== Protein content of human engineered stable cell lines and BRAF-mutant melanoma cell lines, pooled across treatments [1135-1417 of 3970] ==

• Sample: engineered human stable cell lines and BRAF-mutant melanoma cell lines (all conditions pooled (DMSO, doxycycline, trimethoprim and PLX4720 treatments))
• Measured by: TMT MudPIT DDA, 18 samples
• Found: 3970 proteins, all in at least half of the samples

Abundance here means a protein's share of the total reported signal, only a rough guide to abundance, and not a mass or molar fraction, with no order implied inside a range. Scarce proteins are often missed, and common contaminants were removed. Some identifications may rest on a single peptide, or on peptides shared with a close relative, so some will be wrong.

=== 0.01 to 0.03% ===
AARS2 (Alanine--tRNA ligase, mitochondrial); AASDHPPT (L-aminoadipate-semialdehyde dehydrogenase-phosphopantetheinyl transferase); ACAA2 (3-ketoacyl-CoA thiolase, mitochondrial); ACIN1 (Apoptotic chromatin condensation inducer in the nucleus); ACOT1 (Acyl-coenzyme A thioesterase 1); AGFG1 (Arf-GAP domain and FG repeat-containing protein 1); AGK (Acylglycerol kinase, mitochondrial); AK1 (Adenylate kinase isoenzyme 1); AK4 (Adenylate kinase 4, mitochondrial); AKR7A2 (Aflatoxin B1 aldehyde reductase member 2); ALDH1A2 (Retinal dehydrogenase 2); ANXA3 (Annexin A3); ANXA7 (Annexin A7); AP2A1 (AP-2 complex subunit alpha-1); AP3D1 (AP-3 complex subunit delta-1); ARCN1 (Coatomer subunit delta); ARFGAP3 (ADP-ribosylation factor GTPase-activating protein 3); ARGLU1 (Arginine and glutamate-rich protein 1); ARHGEF2 (Rho guanine nucleotide exchange factor 2); ARID1A (AT-rich interactive domain-containing protein 1A); ARPC4 (Actin-related protein 2/3 complex subunit 4); ATAD3B (ATPase family AAA domain-containing protein 3B); ATF7IP (Activating transcription factor 7-interacting protein 1); ATP1B3 (Sodium/potassium-transporting ATPase subunit beta-3); ATP2B1 (Plasma membrane calcium-transporting ATPase 1); ATP4B (Potassium-transporting ATPase subunit beta); ATP5F1D (ATP synthase F(1) complex subunit delta, mitochondrial); ATXN2 (Ataxin-2).
BABAM1 (BRISC and BRCA1-A complex member 1); BAZ1B (Tyrosine-protein kinase BAZ1B); BLVRA (Biliverdin reductase A); BRD4 (Bromodomain-containing protein 4); BYSL (Bystin); CAB39 (Calcium-binding protein 39); CARS1 (Cysteine--tRNA ligase, cytoplasmic); CDKN2A (Cyclin-dependent kinase inhibitor 2A); CHMP1A (Charged multivesicular body protein 1a); CHMP4B (Charged multivesicular body protein 4b); CHORDC1 (Cysteine and histidine-rich domain-containing protein 1); CLINT1 (Clathrin interactor 1); CLPB (Mitochondrial disaggregase); CNPY3 (Protein canopy homolog 3); COG1 (Conserved oligomeric Golgi complex subunit 1); COLGALT1 (Procollagen galactosyltransferase 1); COPG1 (Coatomer subunit gamma-1); CORO1C (Coronin-1C); COX4I1 (Cytochrome c oxidase subunit 4 isoform 1, mitochondrial); CPT2 (Carnitine O-palmitoyltransferase 2, mitochondrial); CREB1 (Cyclic AMP-responsive element-binding protein 1); CRKL (Crk-like protein); CRYBB1 (Beta-crystallin B1); CSRP1 (Cysteine and glycine-rich protein 1); CTNNBL1 (Beta-catenin-like protein 1); CTSD (Cathepsin D); CUL1 (Cullin-1); CYB5R3 (NADH-cytochrome b5 reductase 3).
CYP51A1 (Lanosterol 14-alpha demethylase); CZIB (CXXC motif containing zinc binding protein); DAZAP1 (DAZ-associated protein 1); DDX42 (ATP-dependent RNA helicase DDX42); DDX47 (Probable ATP-dependent RNA helicase DDX47); DDX50 (ATP-dependent RNA helicase DDX50); DHCR7 (7-dehydrocholesterol reductase); DHRS7 (Dehydrogenase/reductase SDR family member 7); DHX30 (ATP-dependent RNA helicase DHX30); DIABLO (Diablo IAP-binding mitochondrial protein); DIS3 (Exosome complex exonuclease RRP44); DPP9 (Dipeptidyl peptidase 9); DYNC1LI2 (Cytoplasmic dynein 1 light intermediate chain 2); ECHDC1 (Ethylmalonyl-CoA decarboxylase); ECI1 (Enoyl-CoA delta isomerase 1, mitochondrial); ECPAS (Proteasome adapter and scaffold protein ECM29); EEF1A2 (Elongation factor 1-alpha 2); EHD4 (EH domain-containing protein 4); EIF3M (Eukaryotic translation initiation factor 3 subunit M); ELAVL1 (ELAV-like protein 1); EMD (Emerin); EPS15 (Epidermal growth factor receptor substrate 15); EPS15L1 (Epidermal growth factor receptor substrate 15-like 1); ERCC6L (DNA excision repair protein ERCC-6-like); EXOC8 (Exocyst complex component 8); EXOSC6 (Exosome complex component MTR3); EXOSC7 (Exosome complex component RRP42); EXOSC9 (Exosome complex component RRP45).
FANCI (Fanconi anemia group I protein); FDPS (Farnesyl pyrophosphate synthase); FIS1 (Mitochondrial fission 1 protein); FXR1 (RNA-binding protein FXR1); FXR2 (RNA-binding protein FXR2); G6PD (Glucose-6-phosphate 1-dehydrogenase); GABPA (GA-binding protein alpha chain); GADD45GIP1 (Large ribosomal subunit protein mL64); GALK1 (Galactokinase); GALNT2 (Polypeptide N-acetylgalactosaminyltransferase 2); GATAD2A (Transcriptional repressor p66-alpha); GATD3B (Putative glutamine amidotransferase-like class 1 domain-containing protein 3B, mitochondrial); GDI1 (Rab GDP dissociation inhibitor alpha); GET3 (ATPase GET3); GFM1 (Elongation factor G, mitochondrial); GGCT (Gamma-glutamylcyclotransferase); GNL3 (Guanine nucleotide-binding protein-like 3); GNS (N-acetylglucosamine-6-sulfatase); GOLGA2 (Golgin subfamily A member 2); GPD2 (Glycerol-3-phosphate dehydrogenase, mitochondrial); GPHN (Gephyrin); GRIPAP1 (GRIP1-associated protein 1); GSR (Glutathione reductase, mitochondrial); GSS (Glutathione synthetase); GSTK1 (Glutathione S-transferase kappa 1); GSTP1 (Glutathione S-transferase P); GTF3C5 (General transcription factor 3C polypeptide 5); H2AX (Histone H2AX).
H2BC18 (Histone H2B type 2-F); HDAC2 (Histone deacetylase 2); HDGFL2 (Hepatoma-derived growth factor-related protein 2); HEBP2 (Heme-binding protein 2); HK2 (Hexokinase-2); HLA-C (HLA class I histocompatibility antigen, C alpha chain); HMGA1 (High mobility group protein HMG-I/HMG-Y); HMGN5 (High mobility group nucleosome-binding domain-containing protein 5); HSPA2 (Heat shock-related 70 kDa protein 2); IARS2 (Isoleucine--tRNA ligase, mitochondrial); ILKAP (Integrin-linked kinase-associated serine/threonine phosphatase 2C); IMPA1 (Inositol monophosphatase 1); ISOC1 (Isochorismatase domain-containing protein 1); ISYNA1 (Inositol-3-phosphate synthase 1); IWS1 (Protein IWS1 homolog); KIF2A (Kinesin-like protein KIF2A); KIF4A (Chromosome-associated kinesin KIF4A); KLC4 (Kinesin light chain 4); KPNA1 (Importin subunit alpha-5); KRI1 (Protein KRI1 homolog); KRR1 (KRR1 small subunit processome component homolog); LARP4B (La-related protein 4B); LAS1L (Ribosomal biogenesis protein LAS1L); LEMD3 (Inner nuclear membrane protein Man1); LIG3 (DNA ligase 3); LONP1 (Lon protease homolog, mitochondrial); LRBA (Lipopolysaccharide-responsive and beige-like anchor protein); LTV1 (Protein LTV1 homolog).
MAP7D1 (MAP7 domain-containing protein 1); MAPRE2 (Microtubule-associated protein RP/EB family member 2); MCCC2 (Methylcrotonoyl-CoA carboxylase beta chain, mitochondrial); MRM3 (rRNA methyltransferase 3, mitochondrial); MRPL1 (Large ribosomal subunit protein uL1m); MRPL11 (Large ribosomal subunit protein uL11m); MRPL17 (Large ribosomal subunit protein bL17m); MRPL19 (Large ribosomal subunit protein bL19m); MRPL39 (Large ribosomal subunit protein mL39); MRPL41 (Large ribosomal subunit protein mL41); MRPL47 (Large ribosomal subunit protein uL29m); MRPL49 (Large ribosomal subunit protein mL49); MRPS16 (Small ribosomal subunit protein bS16m); MRPS23 (Small ribosomal subunit protein mS23); MRPS9 (Small ribosomal subunit protein uS9m); MTAP (S-methyl-5'-thioadenosine phosphorylase); MTCH1 (Mitochondrial carrier homolog 1); MTCH2 (Mitochondrial carrier homolog 2); MTHFD2 (Bifunctional methylenetetrahydrofolate dehydrogenase/cyclohydrolase, mitochondrial); NAE1 (NEDD8-activating enzyme E1 regulatory subunit); NAXE (NAD(P)H-hydrate epimerase); NCKAP1 (Nck-associated protein 1); NCLN (BOS complex subunit NCLN); NDC1 (Nucleoporin NDC1); NDUFA7 (NADH dehydrogenase [ubiquinone] 1 alpha subcomplex subunit 7); NDUFAF4 (NADH dehydrogenase [ubiquinone] 1 alpha subcomplex assembly factor 4); NDUFS3 (NADH dehydrogenase [ubiquinone] iron-sulfur protein 3, mitochondrial); NDUFS6 (NADH dehydrogenase [ubiquinone] iron-sulfur protein 6, mitochondrial).
NEDD8 (Ubiquitin-like protein NEDD8); NELFE (Negative elongation factor E); NENF (Neudesin); NKRF (NF-kappa-B-repressing factor); NOP2 (28S rRNA (cytosine(4447)-C(5))-methyltransferase); NRDC (Nardilysin); NTPCR (Cancer-related nucleoside-triphosphatase); NUCB2 (Nucleobindin-2); NUP205 (Nuclear pore complex protein Nup205); NUP35 (Nucleoporin NUP35); NUP54 (Nucleoporin p54); NXF1 (Nuclear RNA export factor 1); OPA1 (Dynamin-like GTPase OPA1, mitochondrial); OSBPL8 (Oxysterol-binding protein-related protein 8); OXCT1 (Succinyl-CoA:3-ketoacid coenzyme A transferase 1, mitochondrial); P4HA1 (Prolyl 4-hydroxylase subunit alpha-1); PABPC4 (Polyadenylate-binding protein 4); PAF1 (RNA polymerase II-associated factor 1 homolog); PAK2 (Serine/threonine-protein kinase PAK 2); PBDC1 (Protein PBDC1); PDCD6 (Programmed cell death protein 6); PITPNB (Phosphatidylinositol transfer protein beta isoform); PKN1 (Serine/threonine-protein kinase N1); PLAA (Phospholipase A-2-activating protein); PLRG1 (Pleiotropic regulator 1); PNPT1 (Polyribonucleotide nucleotidyltransferase 1, mitochondrial); POLA1 (DNA polymerase alpha catalytic subunit); POLD1 (DNA polymerase delta catalytic subunit).
POLE3 (DNA polymerase epsilon subunit 3); POLR1D (DNA-directed RNA polymerases I and III subunit RPAC2); POLR2D (DNA-directed RNA polymerase II subunit RPB4); POLR2E (DNA-directed RNA polymerases I, II, and III subunit RPABC1); PPA2 (Inorganic pyrophosphatase 2, mitochondrial); PPP1R2 (Protein phosphatase inhibitor 2); PPP2R5D (Serine/threonine-protein phosphatase 2A 56 kDa regulatory subunit delta isoform); PPP3R1 (Calcineurin subunit B type 1); PPP6R3 (Serine/threonine-protein phosphatase 6 regulatory subunit 3); PRMT1 (Protein arginine N-methyltransferase 1); PSMD13 (26S proteasome non-ATPase regulatory subunit 13); PSME3IP1 (PSME3-interacting protein); PYM1 (Partner of Y14 and mago); QKI (KH domain-containing RNA-binding protein QKI); RAB8A (Ras-related protein Rab-8A); RABL6 (Rab-like protein 6); RBM17 (Splicing factor 45); RBM4 (RNA-binding protein 4); RHEB (GTP-binding protein Rheb); RNF40 (E3 ubiquitin-protein ligase BRE1B); RNMT (mRNA cap guanine-N(7) methyltransferase); ROCK2 (Rho-associated protein kinase 2); RPL13A (Large ribosomal subunit protein uL13); RPL19 (Large ribosomal subunit protein eL19); RPL28 (Large ribosomal subunit protein eL28); RPRD1A (Regulation of nuclear pre-mRNA domain-containing protein 1A); RPS23 (Small ribosomal subunit protein uS12); RSU1 (Ras suppressor protein 1).
SACM1L (Phosphatidylinositol-3-phosphatase SAC1); SAMM50 (Sorting and assembly machinery component 50 homolog); SAP18 (Histone deacetylase complex subunit SAP18); SAR1B (Small COPII coat GTPase SAR1B); SCAF4 (SR-related and CTD-associated factor 4); SCRN1 (Secernin-1); SELENOF (Selenoprotein F); SEPTIN11 (Septin-11); SERPINB6 (Serpin B6); SH3GLB2 (Endophilin-B2); SIRT1 (NAD-dependent protein deacetylase sirtuin-1); SLC12A2 (Solute carrier family 12 member 2); SLC25A11 (Mitochondrial 2-oxoglutarate/malate carrier protein); SLC25A24 (Mitochondrial adenyl nucleotide antiporter SLC25A24); SNRPA (U1 small nuclear ribonucleoprotein A); SNX9 (Sorting nexin-9); SORD (Sorbitol dehydrogenase); SPC24 (Kinetochore protein Spc24); SRA1 (Steroid receptor RNA activator 1); SRP72 (Signal recognition particle subunit SRP72); SRSF11 (Serine/arginine-rich splicing factor 11); SRSF3 (Serine/arginine-rich splicing factor 3); SRSF5 (Serine/arginine-rich splicing factor 5); SSNA1 (Microtubule nucleation factor SSNA1); SSR4 (Translocon-associated protein subunit delta); SUCLG2 (Succinate--CoA ligase [GDP-forming] subunit beta, mitochondrial); SUMO1 (Small ubiquitin-related modifier 1); SURF6 (Surfeit locus protein 6).
SYMPK (Symplekin); TARDBP (TAR DNA-binding protein 43); TBCE (Tubulin-specific chaperone E); THOC1 (THO complex subunit 1); THOC5 (THO complex subunit 5); THUMPD1 (THUMP domain-containing protein 1); TIAL1 (Nucleolysin TIAR); TMED9 (Transmembrane emp24 domain-containing protein 9); TNKS1BP1 (182 kDa tankyrase-1-binding protein); TRIM25 (E3 ubiquitin/ISG15 ligase TRIM25); TRIP12 (E3 ubiquitin-protein ligase TRIP12); TRMT1 (tRNA (guanine(26)-N(2))-dimethyltransferase); TSFM (Elongation factor Ts, mitochondrial); TTLL12 (Tubulin--tyrosine ligase-like protein 12); TWF1 (Twinfilin-1); UBAP2 (Ubiquitin-associated protein 2); UBE2I (SUMO-conjugating enzyme UBC9); UFL1 (E3 UFM1-protein ligase 1); UMPS (Uridine 5'-monophosphate synthase); USO1 (General vesicular transport factor p115); UTP20 (Small subunit processome component 20 homolog); VPS4A (Vacuolar protein sorting-associated protein 4A); WASHC2A (WASH complex subunit 2A); WDHD1 (WD repeat and HMG-box DNA-binding protein 1); WDR70 (WD repeat-containing protein 70); XPNPEP3 (Xaa-Pro aminopeptidase 3); XPO7 (Exportin-7); YARS2 (Tyrosine--tRNA ligase, mitochondrial).
ZNRD2 (Protein ZNRD2); ZPR1 (Zinc finger protein ZPR1); ZW10 (Centromere/kinetochore protein zw10 homolog).